# 1,4-dihydroxy-2-naphthoyl-CoA synthase (menB) in Bacillus subtilis

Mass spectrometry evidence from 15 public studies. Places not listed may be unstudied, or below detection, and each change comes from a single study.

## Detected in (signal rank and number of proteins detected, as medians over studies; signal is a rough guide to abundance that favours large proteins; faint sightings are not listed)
  spores and germinating cells	no. 220 of 1500 (1 study)
  cultured cells	no. 250 of 1600 (9 studies, middle half 220 to 290)
  pellicle biofilm	no. 320 of 2500 (1 study)
  spores	no. 340 of 1500 (2 studies, 300 to 380)

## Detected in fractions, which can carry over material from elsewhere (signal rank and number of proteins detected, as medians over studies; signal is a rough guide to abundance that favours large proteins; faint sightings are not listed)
  cultured cells, culture medium	no. 110 of 1300 (1 study)
  cultured cells, soluble fraction	no. 120 of 1700 (1 study)
  cultured cells, cytosol	no. 260 of 1100 (1 study)

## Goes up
  Bacillus subtilis 168 cells grown in LB | ymcA deletion vs wild type, late exponential phase | 1.6× (n=4)
  Bacillus subtilis 168 cells grown in LB | ymcA deletion vs (p)ppGpp0 parent, late exponential phase | 1.6× (n=4)
  pellicle biofilm of Bacillus subtilis NCIB 3610 | 20 h vs 8 h of biofilm growth | 1.5× (n=3)